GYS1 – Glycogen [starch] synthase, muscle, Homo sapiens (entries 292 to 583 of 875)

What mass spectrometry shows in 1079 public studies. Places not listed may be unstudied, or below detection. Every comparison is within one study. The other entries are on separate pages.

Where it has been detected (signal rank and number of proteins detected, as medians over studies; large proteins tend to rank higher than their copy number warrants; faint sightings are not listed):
- anus: #1300 of 2600 (1 study)
- SNU-C5 cells: #2300 of 8000 (1 study)
- PC-3 cells: #1900 of 5800 (10 studies, middle half 1800 to 2100)
- HLE-B3 cells: #1700 of 4600 (1 study)
- valve interstitial cells: #2200 of 7600 (1 study)
- HFFF-TERT fibroblasts (Homo sapiens with Human betaherpesvirus 5): #2100 of 7000 (2 studies, 1900 to 2300)
- UM-UC-3 cells: #1600 of 4100 (2 studies, 1000 to 2200)
- Huh7 xenograft tumor (Homo sapiens with Mus musculus): #1700 of 4400 (1 study)
- LS1034 cells: #2300 of 7900 (1 study)
- bone marrow stromal stem cells: #1600 of 3700 (1 study)
- Huh7 cells (Homo sapiens with MERS coronavirus): #2100 of 6900 (1 study)
- RD cells: #2200 of 7700 (2 studies, 1500 to 3000)
- SK-MEL-239 cells: #1800 of 4700 (1 study)
- EGI-1 cells: #2000 of 5800 (1 study)
- HCT-15 cells: #1900 of 5400 (1 study)
- liver metastasis: #2200 of 7000 (1 study)
- perirhinal cortex: #1800 of 4900 (1 study)
- THP-1 macrophages: #1900 of 5500 (7 studies, 1700 to 3400)
- ovarian tumor: #2200 of 7300 (3 studies, 2100 to 3300)
- SK-MEL-147 cells: #2300 of 8000 (1 study)
- uterine fluid: #1300 of 2400 (1 study)
- A431 cells: #2100 of 6200 (4 studies, 1700 to 2500)
- A431/CCKBR cells: #1600 of 3500 (1 study)
- oral squamous cell carcinoma: #1800 of 4600 (1 study)
- mitral valve: #1400 of 3000 (1 study)
- NB4 cells: #1800 of 4900 (2 studies, 1800 to 1900)
- prostate cancer organoids: #2200 of 7100 (1 study)
- monocytes: #1500 of 3400 (2 studies, 890 to 2200)
- VM-Cub-1 cells: #1300 of 2400 (1 study)
- visceral adipose tissue: #1300 of 2400 (2 studies, 1100 to 1400)
- KM12 cells: #2000 of 5500 (2 studies, 1300 to 2600)
- olfactory neuroepithelial cells: #1400 of 2900 (1 study)
- iPSC-derived microglia: #2200 of 6700 (2 studies, 1800 to 2600)
- U251 cells: #2000 of 5400 (3 studies, 640 to 2300)
- renal proximal tubular epithelial cells (Homo sapiens with BK polyomavirus): #2300 of 7500 (1 study)
- glioblastoma stem cells: #1600 of 3400 (1 study)
- T47D cells: #2000 of 5600 (5 studies, 1000 to 2500)
- esophagus: #2100 of 5900 (2 studies, 1800 to 2300)
- MUTZ-3 cells: #1700 of 4200 (1 study)
- EA.hy926 cells: #2400 of 7900 (2 studies, 2000 to 2700)
- JJN-3 cells: #2500 of 8400 (1 study)
- JHOC-5 cells: #2200 of 6900 (2 studies, 1100 to 3400)
- peripheral blood mononuclear cells: #2100 of 6100 (4 studies, 1300 to 2700)
- HFFF-TERT fibroblasts (Homo sapiens with Vaccinia virus): #2200 of 6900 (2 studies)
- renal proximal tubular epithelial cells: #2300 of 7500 (1 study)
- HEK293T cells (Homo sapiens with Severe acute respiratory syndrome coronavirus 2): #2000 of 5200 (1 study)
- U-87 MG cells: #2300 of 7400 (3 studies, 810 to 2800)
- Hs 578T cells: #2000 of 5600 (2 studies, 1900 to 2200)
- DKFZ-BT40 cells: #2000 of 5600 (1 study)
- fibroblasts (Homo sapiens with human cytomegalovirus): #2200 of 6600 (1 study)
- cancer cell lines: #2300 of 6900 (2 studies, 1000 to 3500)
- WI-38 cells: #1400 of 2500 (1 study)
- pancreatic tumor: #2400 of 7600 (3 studies, 1600 to 3400)
- memory T cells: #2000 of 5500 (1 study)
- T24 cells: #2100 of 5700 (3 studies, 1900 to 2400)
- pancreatic β-like cell spheroids: #1300 of 2400 (1 study)
- tumor: #2200 of 6200 (1 study)
- liver sinusoidal endothelial cells: #2300 of 6800 (1 study)
- HCT116 cells: #2100 of 5900 (28 studies, middle half 1700 to 2600)
- Ramos cells: #2200 of 6600 (3 studies, 390 to 2600)
- iPSC-derived cortical neurons: #2000 of 5500 (2 studies, 1600 to 2500)
- AML cells: #2100 of 5800 (4 studies, 1300 to 2800)
- KMS-34 cells: #1900 of 4700 (1 study)
- SGBS preadipocytes: #1400 of 2600 (1 study)
- adrenal gland: #2300 of 6900 (2 studies, 1900 to 2600)
- HFFF-TERT fibroblasts: #2300 of 6900 (2 studies)
- HUVEC-CS cells: #2100 of 5900 (1 study)
- iPSC-derived astrocytes (Homo sapiens with JC polyomavirus): #2400 of 7600 (1 study)
- thrombus: #1200 of 1800 (2 studies, 800 to 1500)
- glioblastoma tumor: #1600 of 3100 (1 study)
- tumor interstitial fluid: #1300 of 2200 (1 study)
- thyroid gland: #1800 of 4000 (1 study)
- HL-60 cells: #2100 of 5500 (4 studies, 1500 to 2200)
- MDA-MB-231 cells: #2100 of 5600 (25 studies, middle half 1800 to 2600)
- CD4+ T cells: #2500 of 7700 (3 studies, 1600 to 4500)
- AGS cells: #2100 of 5300 (3 studies, 1800 to 2400)
- keratinocytes: #1800 of 4100 (6 studies, 1300 to 2100)
- skin: #1800 of 4200 (6 studies, 1300 to 2800)
- Caco-2 cells: #2100 of 5200 (5 studies, 1400 to 4500)
- induced pluripotent stem cells: #2500 of 7700 (15 studies, middle half 2100 to 3100)
- induced neurons: #2500 of 7600 (3 studies, 1600 to 3600)
- thoracic aorta: #2400 of 6800 (1 study)
- DLD-1 cells: #2000 of 4600 (7 studies, 1300 to 2400)
- U2OS cells: #2300 of 6600 (12 studies, middle half 1800 to 3100)
- epidermis: #1200 of 1900 (1 study)
- KM12L4a cells: #2200 of 5600 (1 study)
- luminal progenitor cells: #2200 of 5800 (1 study)
- stem cell-derived islets: #2000 of 4700 (1 study)
- colon: #2000 of 4600 (4 studies, 460 to 3500)
- HaCaT cells: #2400 of 7100 (4 studies, 1500 to 2800)
- MEG-01 cells: #2500 of 7300 (2 studies, 2300 to 2700)
- colorectal cancer organoids: #2300 of 6300 (2 studies, 1800 to 2900)
- pluripotent stem cells: #2200 of 5600 (1 study)
- HT-1080 cells: #2100 of 5000 (5 studies, 1400 to 2300)
- Tig120 fibroblasts: #1700 of 3500 (1 study)
- esophageal epithelium: #1500 of 2500 (1 study)
- melanoma: #2500 of 7300 (3 studies, 1100 to 2700)
- breast: #2300 of 5900 (3 studies, 1200 to 2400)
- HGEK-16 gingival keratinocytes: #1600 of 3100 (1 study)
- stem cell-derived cerebral organoids: #2200 of 5600 (1 study)
- substantia nigra: #2100 of 5000 (2 studies, 910 to 3300)
- aortic smooth muscle cells: #2200 of 5300 (1 study)
- brain microvascular endothelial cells: #2100 of 4900 (5 studies, 1700 to 3500)
- BJ-5ta cells: #2400 of 6400 (1 study)
- jejunal enterocytes: #2400 of 6200 (1 study)
- iPSC-derived dopaminergic neurons: #2800 of 8800 (1 study)
- HGEK-16 gingival keratinocytes (Homo sapiens with Aggregatibacter aphrophilus with Aggregatibacter actinomycetemcomitans): #1700 of 3300 (1 study)
- pancreatic duct-like organoids: #2200 of 5200 (2 studies, 2000 to 2300)
- synovial membrane: #2500 of 7000 (1 study)
- CHP-212 cells: #1300 of 1900 (1 study)
- Huh1 cells: #2300 of 5900 (2 studies, 1500 to 3200)
- HFF cells infected with parasites (Toxoplasma gondii with Homo sapiens): #1900 of 4000 (1 study)
- hepatocyte spheroids: #1800 of 3400 (2 studies, 1500 to 2000)
- MCF-7 cells: #2200 of 5200 (24 studies, middle half 1800 to 2500)
- NB1 cells: #2800 of 8300 (2 studies, 2200 to 3300)
- pleura: #2300 of 5500 (1 study)
- ACH-3P cells: #1600 of 2600 (1 study)
- Huh7 cells: #2600 of 7500 (8 studies, middle half 2100 to 3100)
- SW1710 cells: #1500 of 2500 (1 study)
- kidney tubulointerstitium: #2500 of 6800 (1 study)
- hippocampal graft (Homo sapiens with Mus musculus): #2700 of 7600 (1 study)
- medulloblastoma tumor: #2800 of 8300 (1 study)
- jejunal mucosa: #2500 of 6400 (1 study)
- brainstem organoids: #1700 of 3000 (1 study)
- AMO-1 cells: #2200 of 5300 (1 study)
- T2 cells: #2100 of 4700 (1 study)
- cerebral cortex: #2300 of 5500 (5 studies, 97 to 3200)
- SW48 cells: #1800 of 3400 (1 study)
- MO3.13 cells: #1500 of 2400 (2 studies, 940 to 2100)
- DAOY cells: #2400 of 5900 (2 studies, 1800 to 3000)
- femoral artery: #1900 of 3600 (1 study)
- A549-ACE2 cells: #2300 of 5700 (3 studies, 1400 to 3900)
- HFF-1 cells (Homo sapiens with Human betaherpesvirus 5): #2200 of 5100 (1 study)
- H9 embryonic stem cells: #2100 of 4600 (1 study)
- chronic lymphocytic leukemia cells: #1900 of 3800 (3 studies, 1300 to 2700)
- LX-2 cells: #2700 of 7300 (2 studies, 2400 to 3000)
- macrophages: #1900 of 3600 (2 studies, 1800 to 2000)
- HGEK-16 gingival keratinocytes (Homo sapiens with Aggregatibacter actinomycetemcomitans): #1800 of 3300 (1 study)
- mature monocyte-derived dendritic cells: #1900 of 3800 (1 study)
- HMy2.C1R cells: #2800 of 7700 (1 study)
- diffuse intrinsic pontine glioma cells: #1800 of 3300 (1 study)
- Caki-1 cells: #1500 of 2200 (1 study)
- Caco-2 cells (Homo sapiens with Severe acute respiratory syndrome coronavirus 2): #2200 of 5100 (4 studies, 2000 to 2800)
- OE33 cells: #2100 of 4600 (2 studies, 1700 to 2600)
- mature monocyte-derived dendritic cells (Homo sapiens with human herpesvirus 2): #2000 of 3800 (1 study)
- neuroepithelial stem cells: #1800 of 3200 (1 study)
- WPMY-1 cells: #1800 of 3100 (1 study)
- microglia: #2700 of 7200 (1 study)
- H1299 cells: #2700 of 7300 (3 studies, 1600 to 4900)
- Calu-3 cells: #2700 of 7400 (2 studies, 2200 to 3300)
- prostate tumor orthograft (Homo sapiens with Mus musculus): #1700 of 3100 (1 study)
- RPMI-8226 cells: #2500 of 6200 (2 studies, 2400 to 2600)
- RPE1 cells: #2000 of 3800 (4 studies, 1700 to 2800)
- dermal microvascular endothelial cells: #2600 of 6700 (2 studies, 2600 to 2700)
- HGEK-16 gingival keratinocytes (Homo sapiens with Aggregatibacter aphrophilus): #1800 of 3300 (1 study)
- paraganglioma: #1900 of 3500 (1 study)
- iPSC-derived macrophages: #2300 of 5300 (3 studies, 650 to 2800)
- HepAD38 cells: #2100 of 4400 (1 study)
- embryonic stem cells: #2700 of 7200 (5 studies, 2300 to 4300)
- hepatocyte-like cells: #1800 of 3300 (1 study)
- MOLT-4 cells: #2500 of 6100 (1 study)
- neural stem cells: #2900 of 8400 (2 studies, 2700 to 3200)
- ovary: #1900 of 3600 (2 studies, 1500 to 2400)
- OKF6/TERT1 cells: #2100 of 4100 (1 study)
- 3D bone model: #1900 of 3300 (1 study)
- liver: #2300 of 4900 (15 studies, middle half 1700 to 2700)
- colon organoids: #2400 of 5400 (2 studies, 1200 to 3600)
- WM239A cells: #2800 of 7200 (1 study)
- A549 cells: #2800 of 7100 (20 studies, middle half 2200 to 3300)
- head and neck squamous cell carcinoma tumor: #3200 of 9200 (1 study)
- conventional CD4+ T cells: #1800 of 3000 (1 study)
- intestinal organoid monolayers (Homo sapiens with microbial community): #2600 of 6300 (1 study)
- PNT1A cells: #2400 of 5300 (1 study)
- colon cancer cells: #2600 of 6100 (1 study)
- NCI-H660 cells: #3200 of 9500 (1 study)
- coronary artery endothelial cells: #2300 of 4800 (2 studies, 1800 to 2800)
- endothelial cells: #2200 of 4300 (1 study)
- CHME3 cells: #2000 of 3800 (1 study)
- CD4+CCR6+ T cells: #2400 of 5000 (1 study)
- SW1463 cells: #3100 of 8600 (1 study)
- T cells: #2100 of 3900 (4 studies, 1300 to 2700)
- hippocampus: #2400 of 5000 (2 studies, 2300 to 2400)
- NCI-H1975 cells: #3000 of 7900 (1 study)
- breast tumor: #2300 of 4900 (3 studies, 730 to 2600)
- entorhinal cortex: #2300 of 4800 (1 study)
- lung tumor: #2500 of 5700 (4 studies, 1200 to 3700)
- SKOV3-IP1 cells: #2700 of 6300 (1 study)
- cytotrophoblast progenitor cells: #1800 of 2900 (1 study)
- pluripotent stem cell-derived neurons: #2200 of 4100 (1 study)
- gastric cancer cell lines: #2900 of 7500 (1 study)
- monocyte-derived macrophages: #2600 of 5800 (5 studies, 1800 to 2700)
- iPS cells: #2100 of 3800 (4 studies, 1800 to 2500)
- kidney cortex: #2700 of 6200 (1 study)
- foreskin fibroblasts: #1900 of 3000 (3 studies, 460 to 2900)
- meibomian gland carcinoma cells: #2100 of 3800 (1 study)
- NCI-H292 cells: #2700 of 6000 (1 study)
- skin fibroblasts: #2200 of 4100 (7 studies, 530 to 3500)
- circulating osteoprogenitor cells: #1800 of 2900 (1 study)
- germinal vesicle oocytes: #2700 of 6000 (1 study)
- AC16 cells: #2800 of 6500 (2 studies, 2300 to 3300)
- HPNE cells: #2400 of 4900 (1 study)
- LGG275 astrocytoma cells: #2500 of 5300 (1 study)
- HMC3 cells: #3100 of 8100 (2 studies, 2500 to 3800)
- monocyte-derived mature dendritic cells: #2200 of 3900 (1 study)
- DU145 cells: #2700 of 6200 (2 studies, 2500 to 3000)
- SW620 cells: #2900 of 6800 (3 studies, 2700 to 3600)
- Ishikawa cells: #2600 of 5400 (2 studies, 2500 to 2600)
- kidney: #2300 of 4200 (4 studies, 820 to 3400)
- CD8+ T cells: #1800 of 2800 (2 studies, 1700 to 2000)
- temporal cortex: #2400 of 4800 (2 studies, 2400 to 2500)
- A549 cells (Homo sapiens with Influenza B virus): #2600 of 5300 (1 study)
- lung adenocarcinoma cells: #3000 of 7100 (2 studies, 2800 to 3200)
- monocyte-derived mature dendritic cells (Homo sapiens with Human alphaherpesvirus 2): #2200 of 3900 (1 study)
- SK-HEP-1 cells: #2100 of 3600 (1 study)
- fibroblasts: #2900 of 6800 (5 studies, 1300 to 3700)
- prefrontal cortex: #3300 of 8500 (1 study)
- pancreas: #2800 of 6200 (3 studies, 2100 to 3200)
- pancreatic stellate cells: #2300 of 4200 (1 study)
- dentate gyrus: #2500 of 4900 (1 study)
- podocytes: #1900 of 2900 (1 study)
- umbilical vein endothelial cells: #2700 of 5900 (3 studies, 1100 to 3200)
- CD34+ bone marrow cells: #2300 of 4100 (1 study)
- RERF-LC-KJ cells: #2000 of 3300 (1 study)
- thymus: #2000 of 3100 (1 study)
- cerebellum: #2100 of 3500 (4 studies, 1600 to 2300)
- double-positive cells: #2700 of 5800 (1 study)
- fibroblasts (Homo sapiens with Human betaherpesvirus 5): #3000 of 6900 (1 study)
- mammary xenograft tumor (Homo sapiens with Mus musculus): #3300 of 8100 (1 study)
- IMR-90 cells: #3100 of 7500 (1 study)
- pericytes: #2900 of 6500 (1 study)
- MD55A3 cells: #3200 of 7700 (1 study)
- carotid atherosclerotic plaque: #2400 of 4400 (1 study)
- K562 cells: #3000 of 7000 (15 studies, middle half 2500 to 3600)
- medulloblastoma: #3200 of 7700 (2 studies, 2700 to 3700)
- OVCAR-3 cells: #3400 of 8700 (2 studies, 2400 to 4400)
- Expi293F cells: #2100 of 3400 (1 study)
- HPAF-II cells: #2600 of 4900 (1 study)
- mature monocyte-derived dendritic cells (Homo sapiens with human herpesvirus 1): #2300 of 3800 (1 study)
- parietal cortex: #2200 of 3700 (1 study)
- regulatory T cells: #2100 of 3100 (1 study)
- SeAx cells: #2200 of 3500 (1 study)
- iPSC-derived cardiomyocyte differentiation culture: #2400 of 4400 (1 study)
- AsPC-1 cells: #2700 of 5300 (2 studies, 2400 to 3100)
- differentiated neurons: #2100 of 3200 (1 study)
- lung: #2800 of 5800 (5 studies, 1400 to 3300)
- HaCaT cells (Homo sapiens with Human alphaherpesvirus 1): #2800 of 5800 (1 study)
- A1847 cells: #2500 of 4400 (1 study)
- Hep3B2.1-7 cells: #3000 of 6600 (1 study)
- meninges: #2100 of 3100 (1 study)
- embryoid bodies: #3200 of 7200 (1 study)
- NCI-H2030 cells: #2800 of 5600 (2 studies, 2700 to 3000)
- KGN cells: #2300 of 3800 (2 studies, 2200 to 2400)
- skin tumor: #3100 of 6500 (1 study)
- pericytes (Homo sapiens with Human immunodeficiency virus 1 with Severe acute respiratory syndrome coronavirus 2): #3100 of 6500 (1 study)
- AC16 cells (Homo sapiens with Severe acute respiratory syndrome coronavirus 2): #2500 of 4400 (1 study)
- differentiated neural progenitor cells: #3000 of 5900 (1 study)
- LNCaP AI cells: #3200 of 6700 (1 study)
- endothelial colony forming cells: #3500 of 8300 (1 study)
- QH cells: #2300 of 3500 (1 study)
- SK-N-BE(2) cells: #3400 of 7600 (1 study)
- lymphoma cell lines: #3700 of 9100 (1 study)
- HCC1937 cells: #2500 of 4100 (1 study)
- A549 cells (Homo sapiens with Influenza A virus): #3300 of 7100 (4 studies, 2400 to 3900)
- neural progenitor cells: #3300 of 7300 (3 studies, 3000 to 3600)
- OV231 cells: #3300 of 7200 (1 study)
- neurons: #3000 of 5800 (1 study)
- TT cells: #3500 of 8100 (1 study)
- HFFF-TERT fibroblasts (Homo sapiens with human cytomegalovirus): #3000 of 5800 (1 study)
- colorectal tumor: #2800 of 5100 (4 studies, 2100 to 4200)
- fibroblasts (Homo sapiens with Murine respirovirus): #3400 of 7300 (1 study)
- COR-L24 cells: #3700 of 8500 (1 study)
- testis: #3000 of 5700 (1 study)
- dermal lymphatic endothelial cells: #2700 of 4600 (1 study)
- SNU-423 cells: #3200 of 6600 (1 study)
- pancreatic islets: #3000 of 5800 (2 studies, 2800 to 3300)
- bone marrow plasma cells: #2500 of 3900 (1 study)
- iPSC-derived podocytes: #2300 of 3400 (1 study)
- MFM223 and MDA-MB-231 cells: #3300 of 6900 (1 study)
- pericytes (Homo sapiens with Severe acute respiratory syndrome coronavirus 2): #3200 of 6500 (1 study)
- OMM2.5 cells: #2300 of 3400 (1 study)
- prostate cancer cells: #3700 of 8400 (2 studies, 2600 to 4800)
- leukemic stem/progenitor cells: #3600 of 7800 (1 study)
- occipital cortex: #2500 of 3800 (1 study)
- H4 neuroglioma cells: #2400 of 3500 (1 study)
- MDA-MB-415 cells: #2600 of 4000 (1 study)
- Huh7 cells (Homo sapiens with Severe acute respiratory syndrome coronavirus 2): #3600 of 7600 (1 study)
- DKFZ-BT66 cells: #3100 of 5700 (1 study)
- LS174T cells: #2800 of 4700 (2 studies, 1700 to 4000)
- 293T cells (Homo sapiens with Severe acute respiratory syndrome coronavirus 2): #3600 of 7600 (1 study)
- Burkitt lymphoma tumor: #2900 of 4900 (1 study)
- 293T cells: #3600 of 7600 (1 study)
- CD4+ CAR-T cells: #3000 of 5100 (1 study)